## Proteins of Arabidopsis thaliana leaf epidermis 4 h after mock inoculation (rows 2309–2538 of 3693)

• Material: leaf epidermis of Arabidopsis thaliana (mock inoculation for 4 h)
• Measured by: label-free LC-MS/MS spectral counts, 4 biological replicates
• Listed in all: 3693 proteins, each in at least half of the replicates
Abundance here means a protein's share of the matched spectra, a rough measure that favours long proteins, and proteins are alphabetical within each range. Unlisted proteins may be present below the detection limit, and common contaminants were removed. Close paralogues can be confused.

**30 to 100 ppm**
• ABI1 – Protein phosphatase 2C 56 [P49597]
• AGD8 – Probable ADP-ribosylation factor GTPase-activating protein AGD8 [Q8H100]
• AGO1 – Protein argonaute 1 [O04379]
• AHA2 – ATPase 2, plasma membrane-type [P19456]
• AHA3 – ATPase 3, plasma membrane-type [P20431]
• AHP5 – Histidine-containing phosphotransfer protein 5 [Q8L9T7]
• AIG2LC – AIG2-like protein C [A2RVS4]
• ALY2 – THO complex subunit 4B [Q8L719]
• ANN3 – Annexin D3 [Q9SE45]
• AOC1 – Allene oxide cyclase 1, chloroplastic [Q9LS03]
• APG3 – Peptide chain release factor APG3, chloroplastic [Q8RX79]
• APS4 – ATP sulfurylase 4, chloroplastic [Q9S7D8]
• ARF3 – ADP-ribosylation factor 3 [P40940]
• ARP4 – Actin-related protein 4 [Q84M92]
• At1g02475 – Polyketide cyclase/dehydrase and lipid transport superfamily protein [AT1G02475]
• At1g05150 – Uncharacterized TPR repeat-containing protein At1g05150 [O23052]
• At1g07700 – Thioredoxin-like 4, chloroplastic [Q9C5C5]
• At1g07990 – SIT4 phosphatase-associated family protein [AT1G07990]
• At1g17940 – Endosomal targeting BRO1-like domain-containing protein [AT1G17940]
• At1g19110 – inter-alpha-trypsin inhibitor heavy chain-related [AT1G19110]
• At1g21350 – Thioredoxin superfamily protein [AT1G21350]
• At1g24050 – RNA-processing, Lsm domain [AT1G24050]
• At1g26460 – Pentatricopeptide repeat-containing protein At1g26460, mitochondrial [Q9FZD1]
• At1g27190 – Probable inactive receptor kinase At1g27190 [O04567]
• At1g29700 – Metallo-hydrolase/oxidoreductase superfamily protein [AT1G29700]
• At1g31160 – HISTIDINE TRIAD NUCLEOTIDE-BINDING 2 [AT1G31160]
• At1g32220 – Uncharacterized protein At1g32220, chloroplastic [Q9FVR6]
• At1g43560 – Thioredoxin Y2, chloroplastic [Q8L7S9]
• At1g48090 – calcium-dependent lipid-binding family protein [AT1G48090]
• At1g49740 – PLC-like phosphodiesterases superfamily protein [AT1G49740]
• At1g50450 – Saccharopine dehydrogenase [AT1G50450]
• At1g52670 – Single hybrid motif superfamily protein [AT1G52670]
• At1g55090 – Glutamine-dependent NAD(+) synthetase [Q9C723]
• At1g59960 – NAD(P)-linked oxidoreductase superfamily protein [AT1G59960]
• At1g63610 – unknown protein [AT1G63610]
• At1g64650 – Major facilitator superfamily protein [AT1G64650]
• At1g67360 – REF/SRPP-like protein At1g67360 [Q9FYF7]
• At1g71750 – Hypoxanthine-guanine phosphoribosyltransferase [AT1G71750]
• At1g73110 – P-loop containing nucleoside triphosphate hydrolases superfamily protein [AT1G73110]
• At1g76810 – eukaryotic translation initiation factor 2 (eIF-2) family protein [AT1G76810]
• At1g79720 – Eukaryotic aspartyl protease family protein [AT1G79720]
• At1g80500 – SNARE-like superfamily protein [AT1G80500]
• AT2G04280.1 – unknown protein
• At2g16460 – Protein of unknown function (DUF1640) [AT2G16460]
• At2g20050/At2g20040 – Protein phosphatase 2C and cyclic nucleotide-binding/kinase domain-containing protein [Q9SL76]
• At2g22795 – unknown protein [AT2G22795]
• At2g23820 – Metal-dependent phosphohydrolase [AT2G23820]
• At2g35605 – SWIB/MDM2 domain superfamily protein [AT2G35605]
• At2g37020 – Translin family protein [AT2G37020]
• At2g37240 – Thioredoxin-like protein AAED1, chloroplastic [Q9ZUU2]
• At2g37500 – Arginine biosynthesis bifunctional protein ArgJ, chloroplastic [Q9ZUR7]
• At2g37690 – phosphoribosylaminoimidazole carboxylase, putative / AIR carboxylase, putative [AT2G37690]
• At2g47010 – unknown protein [AT2G47010]
• At3g02420 – unknown protein [AT3G02420]
• At3g02740 – Eukaryotic aspartyl protease family protein [AT3G02740]
• At3g03070 – NADH dehydrogenase [ubiquinone] iron-sulfur protein 6, mitochondrial [Q9M9M6]
• At3g07670 – Rubisco methyltransferase family protein [AT3G07670]
• At3g08780 – unknown protein [AT3G08780]
• At3g12345 – unknown protein [AT3G12345]
• At3g15810 – Protein LURP-one-related 12 [Q9LVZ8]
• At3g18430 – Calcium-binding EF-hand family protein [AT3G18430]
• At3g19340 – Protein of unknown function (DUF3754) [AT3G19340]
• At3g28720 – unknown protein [AT3G28720]
• At3g45770 – Enoyl-[acyl-carrier-protein] reductase, mitochondrial [Q8LCU7]
• At3g49470 – Nascent polypeptide-associated complex subunit alpha-like protein 2 [Q94JX9]
• At3g51140 – Protein of unknown function (DUF3353) [AT3G51140]
• At3g51890 – Clathrin light chain 3 [F4J5M9]
• At3g57790 – Pectin lyase-like superfamily protein [AT3G57790]
• At4g01897 – unknown protein [AT4G01897]
• At4g18930 – Cyclic phosphodiesterase [O04147]
• At4g23730 – Galactose mutarotase-like superfamily protein [AT4G23730]
• At4g33500 – Probable protein phosphatase 2C 62 [Q93V88]
• At4g34215 – Probable carbohydrate esterase At4g34215 [Q8L9J9]
• At4g34480 – Glucan endo-1,3-beta-glucosidase 7 [Q9M069]
• At5g11700 – BEST Arabidopsis thaliana protein match is: glycine-rich protein (TAIR:AT4G32920.3) [AT5G11700]
• At5g12410 – THUMP domain-containing protein [AT5G12410]
• At5g14120 – Major facilitator superfamily protein [AT5G14120]
• At5g18230 – transcription regulator NOT2/NOT3/NOT5 family protein [AT5G18230]
• At5g19240 – Uncharacterized GPI-anchored protein At5g19240 [Q84VZ5]
• At5g19680 – Protein phosphatase 1 regulatory inhibitor subunit PPP1R7 homolog [Q84WJ9]
• At5g20140 – SOUL heme-binding family protein [AT5G20140]
• At5g24165 – unknown protein [AT5G24165]
• At5g27560 – Domain of unknown function (DUF1995) [AT5G27560]
• At5g34940 – Heparanase-like protein 3 [Q9FZP1]
• At5g42100 – Glucan endo-1,3-beta-glucosidase 10 [Q9FHX5]
• At5g48790 – Domain of unknown function (DUF1995) [AT5G48790]
• At5g51830 – Probable fructokinase-7 [Q9FLH8]
• At5g64030 – Probable methyltransferase PMT26 [Q8L7V3]
• At5g64270 – splicing factor, putative [AT5G64270]
• At5g67490 – unknown protein [AT5G67490]
• AXR4 – Protein AUXIN RESPONSE 4 [Q9FZ33]
• B'BETA – Serine/threonine protein phosphatase 2A 57 kDa regulatory subunit B' beta isoform [O04376]
• BAG4 – BAG family molecular chaperone regulator 4 [Q8RX71]
• BCAT5 – Branched-chain-amino-acid aminotransferase 5, chloroplastic [Q9FYA6]
• BGLU44 – Beta-glucosidase 44 [Q9LV33]
• BOLA4 – Protein BOLA4, chloroplastic/mitochondrial [Q9LF68]
• BPA1 – Binding partner of ACD11 1 [Q9LFD5]
• CAD1 – Probable cinnamyl alcohol dehydrogenase 1 [Q9CAI3]
• CALS9 – Callose synthase 9 [Q9SFU6]
• CHI3 – Probable chalcone--flavanone isomerase 3 [Q8VZW3]
• CLPC2 – Chaperone protein ClpC2, chloroplastic [Q9SXJ7]
• CLSC5 – Probable methyltransferase At1g29790 [Q8RWB7]
• COR15A – Protein COLD-REGULATED 15A, chloroplastic [Q42512]
• CPN10 – 10 kDa chaperonin, mitochondrial [P34893]
• CSN5A – COP9 signalosome complex subunit 5a [Q8LAZ7]
• CSP2 – Cold shock protein 2 [Q41188]
• CUTA – Protein CutA, chloroplastic [P93009]
• CXE5 – Probable carboxylesterase 5 [Q9FX94]
• CYC1-2 – Cytochrome c1 2, heme protein, mitochondrial [Q9FKS5]
• CYP83A1 – Cytochrome P450 83A1 [P48421]
• CYP97A3 – Protein LUTEIN DEFICIENT 5, chloroplastic [Q93VK5]
• CYS5 – Cysteine proteinase inhibitor 5 [Q41916]
• D14 – Strigolactone esterase D14 [Q9SQR3]
• DCP5 – Protein decapping 5 [Q9C658]
• DDB1B – DNA damage-binding protein 1b [O49552]
• DEX1 – Protein DEFECTIVE IN EXINE FORMATION 1 [F4IYM4]
• DGK5 – Diacylglycerol kinase 5 [Q9C5E5]
• DJA6 – Chaperone protein dnaJ A6, chloroplastic [Q9SJZ7]
• DRG1 – Developmentally-regulated G-protein 1 [Q9LQK0]
• ECT2 – YTH domain-containing protein ECT2 [Q9LJE5]
• EPSIN1 – Clathrin interactor EPSIN 1 [Q8VY07]
• ERF1-1 – Eukaryotic peptide chain release factor subunit 1-1 [Q39097]
• EXA1 – Protein ESSENTIAL FOR POTEXVIRUS ACCUMULATION 1 [Q9FMM3]
• EXL3 – GDSL esterase/lipase EXL3 [Q94CH6]
• FAX1 – Protein FATTY ACID EXPORT 1, chloroplastic [Q93V66]
• FAX3 – Protein FATTY ACID EXPORT 3, chloroplastic [Q9ZVH7]
• FIP37 – FKBP12-interacting protein of 37 kDa [Q9ZSZ8]
• FIS1A – Mitochondrial fission 1 protein A [Q9M1J1]
• FKBP12 – Peptidyl-prolyl cis-trans isomerase FKBP12 [Q8LGG0]
• GALAK – Galacturonokinase [Q8VYG2]
• GAMMACAL2 – Gamma carbonic anhydrase-like 2, mitochondrial [Q9SMN1]
• GATC – Glutamyl-tRNA(Gln) amidotransferase subunit C, chloroplastic/mitochondrial [F4JV80]
• GLCNAC1PUT1 – UDP-N-acetylglucosamine diphosphorylase 1 [Q940S3]
• GOS12 – Golgi SNAP receptor complex member 1-2 [O22151]
• GRXC1 – Glutaredoxin-C1 [Q8L8T2]
• GRXS15 – Monothiol glutaredoxin-S15, mitochondrial [Q8LBK6]
• GT20 – Probable xyloglucan galactosyltransferase GT20 [Q9FHD8]
• HINT1 – Adenylylsulfatase HINT1 [Q8GUN2]
• HISN3 – 1-(5-phosphoribosyl)-5-[(5-phosphoribosylamino)methylideneamino] imidazole-4-carboxamide isomerase HISN3, chloroplastic [O82782]
• I-2 – Protein phosphatase inhibitor 2 [Q9LTK0]
• IDH2 – Isocitrate dehydrogenase [NAD] regulatory subunit 2, mitochondrial [P93032]
• IF3-2 – Translation initiation factor IF3-2, chloroplastic [O82234]
• INVE – Alkaline/neutral invertase E, chloroplastic [Q9FK88]
• ISA1 – Isoamylase 1, chloroplastic [O04196]
• JMJ30 – Lysine-specific demethylase JMJ30 [Q8RWR1]
• KEA3 – K(+) efflux antiporter 3, chloroplastic [Q9M0Z3]
• LACS9 – Long chain acyl-CoA synthetase 9, chloroplastic [Q9CAP8]
• LOG8 – Cytokinin riboside 5'-monophosphate phosphoribohydrolase LOG8 [Q84MC2]
• LPA1 – Protein LOW PSII ACCUMULATION 1, chloroplastic [Q9SRY4]
• LSM5 – Sm-like protein LSM5 [Q9FKB0]
• LSM6B – Sm-like protein LSM36B [O22823]
• MAM1 – Methylthioalkylmalate synthase 1, chloroplastic [Q9FG67]
• MAP1B – Methionine aminopeptidase 1B, chloroplastic [Q9FV52]
• MES10 – Methylesterase 10 [Q8S9K8]
• MORF9 – Multiple organellar RNA editing factor 9, chloroplastic [Q9LPZ1]
• MRS2-11 – Magnesium transporter MRS2-11, chloroplastic [Q058N4]
• NAP1;3 – Nucleosome assembly protein 1;3 [Q94K07]
• NAPRT1 – Nicotinate phosphoribosyltransferase 1 [Q8RWM2]
• ND5 – NADH-ubiquinone oxidoreductase chain 5 [P29388]
• NUCL1 – Nucleolin 1 [Q9FVQ1]
• NUDT14 – Nudix hydrolase 14, chloroplastic [Q9SZ63]
• NUP98A – Nuclear pore complex protein NUP98A [Q8RY25]
• PBB1 – Proteasome subunit beta type-7-A [O23710]
• PBD1 – Proteasome subunit beta type-2-A [O23714]
• PDIL5-1 – Protein disulfide-isomerase 5-1 [Q8GYD1]
• PEX11C – Peroxisomal membrane protein 11C [Q9LQ73]
• PEX11D – Peroxisomal membrane protein 11D [O80845]
• PEX22 – Peroxisome biogenesis protein 22 [Q9LSX7]
• PFD5 – Prefoldin subunit 5 [P57742]
• PGL5 – Probable 6-phosphogluconolactonase 5 [Q8LEV7]
• PIRL4 – Plant intracellular Ras-group-related LRR protein 4 [Q9SVW8]
• PKP3 – Plastidial pyruvate kinase 3, chloroplastic [Q93Z53]
• PMD1 – Peroxisomal and mitochondrial division factor 1 [Q9LXR8]
• PP2A1 – Serine/threonine-protein phosphatase PP2A-1 catalytic subunit [Q07099]
• PP2A3 – Serine/threonine-protein phosphatase PP2A-3 catalytic subunit [Q07100]
• PPOX2 – Pyridoxine/pyridoxamine 5'-phosphate oxidase 2 [Q9ZPY1]
• PRP4 – Proline-rich protein 4 [Q9T0I5]
• PSAK – Photosystem I reaction center subunit psaK, chloroplastic [Q9SUI5]
• RABD1 – Ras-related protein RABD1 [Q9ZRE2]
• RAD23B – Ubiquitin receptor RAD23b [Q84L33]
• RBOHD – Respiratory burst oxidase homolog protein D [Q9FIJ0]
• RBP45B – Polyadenylate-binding protein RBP45B [Q9SAB3]
• REC1 – Protein REDUCED CHLOROPLAST COVERAGE 1 [F4HS99]
• REP – Rab escort protein 1 [Q8LLD4]
• RFS6 – Probable galactinol--sucrose galactosyltransferase 6 [Q8RX87]
• RGLG4 – E3 ubiquitin-protein ligase RGLG4 [Q9SAL0]
• RLK902 – Probable inactive receptor kinase RLK902 [Q9LVI6]
• rpl20 – Large ribosomal subunit protein bL20c [P56794]
• RPL27AB – Large ribosomal subunit protein uL15y [Q9LR33]
• RPL30B – Large ribosomal subunit protein eL30y [Q8VZ19]
• RPL34A – Large ribosomal subunit protein eL34z [Q42351]
• RPL37AB – Large ribosomal subunit protein eL43z [Q9SRK6]
• RPL5B – Large ribosomal subunit protein uL18y [P49227]
• RPL7AB – Large ribosomal subunit protein eL8y [Q9LZH9]
• RPS15A – Small ribosomal subunit protein uS19u [Q08112]
• RPS23A – Small ribosomal subunit protein uS12z [Q9SF35]
• RPS3C – Small ribosomal subunit protein uS3x [Q9FJA6]
• RPS9 – Small ribosomal subunit protein uS9c [Q9XJ27]
• SAR1A – Small COPII coat GTPase SAR1A [O04834]
• SCD1 – DENN domain and WD repeat-containing protein SCD1 [Q8RXA7]
• SCPL24 – Serine carboxypeptidase 24 [Q9M099]
• SCPL29 – Serine carboxypeptidase-like 29 [Q949Q7]
• SCPL48 – Serine carboxypeptidase-like 48 [Q56WF8]
• SEC24C – Protein transport protein SEC24 C [Q9M081]
• SNAP33 – SNAP25 homologous protein SNAP33 [Q9S7P9]
• SPK1 – Guanine nucleotide exchange factor SPIKE 1 [Q8SAB7]
• SR1IP1 – BTB/POZ domain-containing protein SR1IP1 [Q66GP0]
• SSL12 – Protein STRICTOSIDINE SYNTHASE-LIKE 12 [P94111]
• SYP51 – Syntaxin-51 [Q9SA23]
• TET8 – Tetraspanin-8 [Q8S8Q6]
• TGG3 – Putative myrosinase 3 [Q3E8E5]
• TIF3D1 – Eukaryotic translation initiation factor 3 subunit D [P56820]
• TIM13 – Mitochondrial import inner membrane translocase subunit TIM13 [Q9XH48]
• TIP2-1 – Aquaporin TIP2-1 [Q41951]
• TOC33 – Translocase of chloroplast 33, chloroplastic [O23680]
• TOC34 – Translocase of chloroplast 34, chloroplastic [Q38906]
• TOM20-2 – Mitochondrial import receptor subunit TOM20-2 [P82873]
• TOM20-3 – Mitochondrial import receptor subunit TOM20-3 [P82874]
• TON1B – Protein TONNEAU 1b [Q9FQ24]
• TPR2 – Topless-related protein 2 [Q9LRZ0]
• TRM112A – Multifunctional methyltransferase subunit TRM112 homolog A [Q8LFJ5]
• TRX2 – Thioredoxin H2 [Q38879]
• TSPO – Translocator protein homolog [O82245]
• UBA2 – Ubiquitin-activating enzyme E1 2 [P92974]
• UBP1A – Oligouridylate-binding protein 1A [Q9SYG4]
• UGT85A2 – UDP-glycosyltransferase 85A2 [Q9ZWJ3]
• VCR – Varicose-related protein [Q9LTT9]
• VPS20.2 – Vacuolar protein sorting-associated protein 20 homolog 2 [Q9FY89]
• WAV2 – Alpha/beta hydrolase domain-containing protein WAV2 [Q8RXP6]
• Y3IP1 – Ycf3-interacting protein 1, chloroplastic [Q9LU01]